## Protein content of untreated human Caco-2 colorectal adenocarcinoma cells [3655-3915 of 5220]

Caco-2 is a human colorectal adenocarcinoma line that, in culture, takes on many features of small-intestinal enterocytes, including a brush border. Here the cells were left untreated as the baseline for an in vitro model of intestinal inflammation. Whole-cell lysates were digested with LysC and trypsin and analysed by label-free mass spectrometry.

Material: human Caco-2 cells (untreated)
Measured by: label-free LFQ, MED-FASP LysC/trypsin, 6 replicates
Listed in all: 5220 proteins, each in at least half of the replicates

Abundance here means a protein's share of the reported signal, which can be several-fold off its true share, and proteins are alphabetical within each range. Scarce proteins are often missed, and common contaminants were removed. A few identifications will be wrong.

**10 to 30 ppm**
ATP-binding cassette sub-family F member 2 (ABCF2); Lysophosphatidic acid phosphatase type 6 (ACP6); Actin-related protein 5 (ACTR5); Acylphosphatase-2 (ACYP2); Disintegrin and metalloproteinase domain-containing protein 9 (ADAM9); Uncharacterized aarF domain-containing protein kinase 5 (ADCK5); Adenylate cyclase type 6 (ADCY6); Acireductone dioxygenase (ADI1); Ferroptosis suppressor protein 1 (AIFM2); GTP:AMP phosphotransferase AK3, mitochondrial (AK3); A-kinase anchor protein 13 (AKAP13); RAC-alpha serine/threonine-protein kinase (AKT1/AKT3); Anaphase-promoting complex subunit 7 (ANAPC7); Ankyrin repeat domain-containing protein 11 (ANKRD11); AP-1 complex subunit sigma-3 (AP1S3); ADP-ribosylation factor GTPase-activating protein 2 (ARFGAP2); Arfaptin-2 (ARFIP2); Rho guanine nucleotide exchange factor 1 (ARHGEF1); Rho guanine nucleotide exchange factor 17 (ARHGEF17); PRA1 family protein 3 (ARL6IP5); Armadillo repeat-containing protein 8 (ARMC8); Arylsulfatase A (ARSA); Aspartoacylase (ASPA); Activating transcription factor 7-interacting protein 1 (ATF7IP); Cysteine protease ATG4B (ATG4B); Autophagy protein 5 (ATG5); Plasma membrane calcium-transporting ATPase 4 (ATP2B4); ATP synthase mitochondrial F1 complex assembly factor 2 (ATPAF2); Methylglutaconyl-CoA hydratase, mitochondrial (AUH).
Galactosylgalactosylxylosylprotein 3-beta-glucuronosyltransferase 3 (B3GAT3); Tyrosine-protein kinase BAZ1B (BAZ1B); Branched-chain alpha-ketoacid dehydrogenase kinase (BCKDK); Biogenesis of lysosome-related organelles complex 1 subunit 4 (BLOC1S4); BUD13 homolog (BUD13); UPF0696 protein C11orf68 (C11orf68); Calcium/calmodulin-dependent protein kinase kinase 2 (CAMKK2); Calpain-15 (CAPN15); E3 ubiquitin-protein ligase CBL (CBL); Chromobox protein homolog 8 (CBX8); Coiled-coil domain-containing protein 25 (CCDC25); Cyclin-K (CCNK); CD81 antigen (CD81); CDC42 small effector protein 2 (CDC42SE2); Cyclin-dependent kinase 18 (CDK18); Cyclin-dependent kinase inhibitor 1B (CDKN1B); Chromodomain Y-like protein (CDYL); Cell adhesion molecule CEACAM5 (CEACAM5); Choline/ethanolaminephosphotransferase 1 (CEPT1); Choline kinase alpha (CHKA); Creatine kinase U-type, mitochondrial (CKMT1A); Battenin (CLN3); CCR4-NOT transcription complex subunit 3 (CNOT3); Conserved oligomeric Golgi complex subunit 2 (COG2); Catechol O-methyltransferase domain-containing protein 1 (COMTD1); RNA polymerase II subunit A C-terminal domain phosphatase (CTDP1); Cubilin (CUBN); Spliceosome-associated protein CWC27 homolog (CWC27); CWF19-like protein 2 (CWF19L2).
Death-associated protein 1 (DAP); DDB1- and CUL4-associated factor 8 (DCAF8); mRNA-decapping enzyme 1A (DCP1A); Dynactin subunit 5 (DCTN5); dCTP pyrophosphatase 1 (DCTPP1); Sphingolipid delta(4)-desaturase DES1 (DEGS1); Dihydrofolate reductase (DHFR); 2-oxoadipate dehydrogenase complex component E1 (DHTKD1); Disco-interacting protein 2 homolog A (DIP2A); Dynein axonemal heavy chain 11 (DNAH11); E3 ubiquitin-protein ligase DTX3L (DTX3L); Dual specificity tyrosine-phosphorylation-regulated kinase 1A (DYRK1A); Protein EFR3 homolog A (EFR3A); EH domain-binding protein 1-like protein 1 (EHBP1L1); Eukaryotic translation initiation factor 4 gamma 3 (EIF4G3); ER membrane protein complex subunit 2 (EMC2); Endoplasmic reticulum membrane protein complex subunit 7 (EMC7); Ephrin type-A receptor 1 (EPHA1); ELKS/Rab6-interacting/CAST family member 1 (ERC1); Epithelial splicing regulatory protein 1 (ESRP1); Exocyst complex component 8 (EXOC8); Protein FAM50A (FAM50A); FERM, ARHGEF and pleckstrin domain-containing protein 1 (FARP1); F-box/WD repeat-containing protein 11 (FBXW11); Acidic fibroblast growth factor intracellular-binding protein (FIBP); FLYWCH family member 2 (FLYWCH2); Formin-binding protein 1 (FNBP1); Protein furry homolog-like (FRYL); FYVE and coiled-coil domain-containing protein 1 (FYCO1).
GRB2-associated-binding protein 1 (GAB1); Golgi to ER traffic protein 4 homolog (GET4); Ribosome-releasing factor 2, mitochondrial (GFM2); Glutathione hydrolase 7 (GGT7); Guanine nucleotide-binding protein G(I)/G(S)/G(O) subunit gamma-10 (GNG10); G patch domain-containing protein 8 (GPATCH8); G-protein coupled receptor family C group 5 member C (GPRC5C); Glucoside xylosyltransferase 1 (GXYLT1); Glycogenin-1 (GYG1); Glycogenin-2 (GYG2); Heme oxygenase 1 (HMOX1); Isocitrate dehydrogenase [NAD] subunit gamma, mitochondrial (IDH3G); Insulin-like growth factor 1 receptor (IGF1R); Integrator complex subunit 3 (INTS3); Integrator complex subunit 5 (INTS5); Importin-8 (IPO8); Insulin receptor substrate 1 (IRS1); Histone acetyltransferase KAT8 (KAT8); Protein KHNYN (KHNYN); Kinesin-like protein KIF20A (KIF20A); Kinesin-associated protein 3 (KIFAP3); Ragulator complex protein LAMTOR5 (LAMTOR5); La-related protein 4 (LARP4); Leucine carboxyl methyltransferase 1 (LCMT1); Galectin-8 (LGALS8); DNA ligase 3 (LIG3); Leucine-rich repeat-containing protein 20 (LRRC20); Leucine-rich repeat-containing protein 40 (LRRC40); Leucine-rich repeat flightless-interacting protein 2 (LRRFIP2).
Large subunit GTPase 1 homolog (LSG1); Beta-mannosidase (MANBA); Dual specificity mitogen-activated protein kinase kinase 3 (MAP2K3); Mitogen-activated protein kinase kinase kinase 2 (MAP3K2); Mitogen-activated protein kinase 9 (MAPK9); Malonyl-CoA-acyl carrier protein transacylase, mitochondrial (MCAT); Mediator of RNA polymerase II transcription subunit 18 (MED18); E3 ubiquitin-protein ligase MGRN1 (MGRN1); [F-actin]-monooxygenase MICAL1 (MICAL1); Calcium uptake protein 2, mitochondrial (MICU2); U3 small nucleolar ribonucleoprotein protein MPP10 (MPHOSPH10); Mitochondrial inner membrane protein Mpv17 (MPV17); Large ribosomal subunit protein uL2m (MRPL2); Large ribosomal subunit protein bL20m (MRPL20); Large ribosomal subunit protein uL3m (MRPL3); Large ribosomal subunit protein mL39 (MRPL39); Large ribosomal subunit protein mL41 (MRPL41); DNA mismatch repair protein Msh2 (MSH2); 5-formyltetrahydrofolate cyclo-ligase (MTHFS); N-alpha-acetyltransferase 30 (NAA30); Neurochondrin (NCDN); Nuclear receptor coactivator 6 (NCOA6); NEDD4 family-interacting protein 1 (NDFIP1); NEDD4 family-interacting protein 2 (NDFIP2); NADH dehydrogenase [ubiquinone] 1 alpha subcomplex subunit 3 (NDUFA3); Adaptin ear-binding coat-associated protein 2 (NECAP2); 60S ribosome subunit biogenesis protein NIP7 homolog (NIP7); NmrA-like family domain-containing protein 1 (NMRAL1); H/ACA ribonucleoprotein complex subunit 3 (NOP10).
NPC intracellular cholesterol transporter 1 (NPC1); Neuropeptide W (NPW); Nuclear receptor subfamily 2 group F member 6 (NR2F6); Neuronal cell adhesion molecule (NRCAM); Ribosome biogenesis protein NSA2 homolog (NSA2); 28S rRNA (cytosine-C(5))-methyltransferase (NSUN5); Uridine diphosphate glucose pyrophosphatase NUDT14 (NUDT14); 2'-5'-oligoadenylate synthase 1 (OAS1); Protein OS-9 (OS9); Oxysterol-binding protein-related protein 11 (OSBPL11); Prolyl 3-hydroxylase 1 (P3H1); Prolyl 3-hydroxylase 3 (P3H3); Phosphofurin acidic cluster sorting protein 1 (PACS1); Poly(A)-specific ribonuclease PARN (PARN); Protein mono-ADP-ribosyltransferase PARP14 (PARP14); Protein PAXX (PAXX); PDZ and LIM domain protein 7 (PDLIM7); Peroxisomal biogenesis factor 3 (PEX3); Peroxisomal ATPase PEX6 (PEX6); Pleckstrin homology-like domain family B member 3 (PHLDB3); Phosphatidylinositol 3-kinase catalytic subunit type 3 (PIK3C3); Group XIIB secretory phospholipase A2-like protein (PLA2G12B); Lysosomal phospholipase A and acyltransferase (PLA2G15); Puratrophin-1 (PLEKHG4); DNA polymerase delta catalytic subunit (POLD1); DNA-directed RNA polymerase II subunit RPB7 (POLR2G); Liprin-beta-2 (PPFIBP2); Protein phosphatase 1F (PPM1F); Nuclear inhibitor of protein phosphatase 1 (PPP1R8).
Proteasome activator complex subunit 4 (PSME4); Prostaglandin reductase 3 (PTGR3); Parathymosin (PTMS); Tyrosine-protein phosphatase non-receptor type 18 (PTPN18); tRNA pseudouridine synthase Pus10 (PUS10); Periodic tryptophan protein 2 homolog (PWP2); Queuine tRNA-ribosyltransferase catalytic subunit 1 (QTRT1); Ras-related protein Rab-9A (RAB9A); Ankycorbin (RAI14); Ran-binding protein 10 (RANBP10); E3 ubiquitin-protein ligase RBBP6 (RBBP6); RNA-binding protein 28 (RBM28); E3 ubiquitin-protein ligase RBX1 (RBX1); RCC1-like G exchanging factor-like protein (RCC1L); REST corepressor 3 (RCOR3); Retinol dehydrogenase 13 (RDH13); Receptor expression-enhancing protein 3 (REEP3); Replication factor C subunit 1 (RFC1); Replication factor C subunit 2 (RFC2); DNA-binding protein RFX5 (RFX5); Ras and Rab interactor 1 (RIN1); E3 ubiquitin-protein ligase BRE1B (RNF40); Ras-related protein R-Ras (RRAS); Ribonucleoside-diphosphate reductase large subunit (RRM1); Lysine-specific demethylase 9 (RSBN1); Ras suppressor protein 1 (RSU1); RWD domain-containing protein 1 (RWDD1); Myotubularin-related protein 5 (SBF1); Succinate dehydrogenase assembly factor 4, mitochondrial (SDHAF4).
Selenoprotein F (SELENOF); Serine incorporator 5 (SERINC5); Splicing factor, suppressor of white-apricot homolog (SFSWAP); SH2 domain-containing protein 3A (SH2D3A); Solute carrier family 2, facilitated glucose transporter member 5 (SLC2A5); Acetyl-coenzyme A transporter 1 (SLC33A1); Sodium/glucose cotransporter 1 (SLC5A1); Sodium/myo-inositol cotransporter (SLC5A3); Sodium/glucose cotransporter 4 (SLC5A9); Structural maintenance of chromosomes protein 4 (SMC4); Acid sphingomyelinase-like phosphodiesterase 3b (SMPDL3B); Beta-2-syntrophin (SNTB2); Sortilin (SORT1); Ankyrin repeat domain-containing protein SOWAHA (SOWAHA); Ankyrin repeat domain-containing protein SOWAHC (SOWAHC); Transcription factor Sp1 (SP1); Sphingosine kinase 2 (SPHK2); Serine palmitoyltransferase 3 (SPTLC3); Sulfiredoxin-1 (SRXN1); Signal-transducing adaptor protein 2 (STAP2); StAR-related lipid transfer protein 7, mitochondrial (STARD7); Signal transducer and activator of transcription 6 (STAT6); Syntaxin-16 (STX16); E3 ubiquitin-protein ligase synoviolin (SYVN1); TGF-beta-activated kinase 1 and MAP3K7-binding protein 1 (TAB1); Transcription initiation factor TFIID subunit 9 (TAF9/TAF9B); TBC1 domain family member 5 (TBC1D5); Testis-expressed protein 264 (TEX264); THO complex subunit 5 (THOC5).
Fructose-2,6-bisphosphatase TIGAR (TIGAR); Mitochondrial import inner membrane translocase subunit Tim17-B (TIMM17B); Transmembrane protein 238 (TMEM238); Transmembrane protein 41B (TMEM41B); Mechanosensitive cation channel TMEM63A (TMEM63A); Mechanosensitive cation channel TMEM63B (TMEM63B); Transmembrane protein 65 (TMEM65); Transmembrane protease serine 6 (TMPRSS6); DNA topoisomerase 2-beta (TOP2B); TOX high mobility group box family member 4 (TOX4); Translocating chain-associated membrane protein 2 (TRAM2); Trafficking protein particle complex subunit 4 (TRAPPC4); Tetratricopeptide repeat protein 27 (TTC27); Tetratricopeptide repeat protein 39B (TTC39B); Tubulin beta-3 chain (TUBB3); Gamma-tubulin complex component 3 (TUBGCP3); Vesicle transport protein USE1 (USE1); Ubiquitin carboxyl-terminal hydrolase 12 (USP12); Ubiquitin carboxyl-terminal hydrolase 19 (USP19); Ubiquitin carboxyl-terminal hydrolase 39 (USP39); Vacuolar protein sorting-associated protein 8 homolog (VPS8); WD repeat-containing protein 26 (WDR26); WD repeat-containing protein 70 (WDR70); WAS/WASL-interacting protein family member 3 (WIPF3); WD repeat domain phosphoinositide-interacting protein 2 (WIPI2); ATP-dependent zinc metalloprotease YME1L1 (YME1L1); Palmitoyltransferase ZDHHC3 (ZDHHC3); Zinc finger FYVE domain-containing protein 16 (ZFYVE16); Zinc finger matrin-type protein 2 (ZMAT2).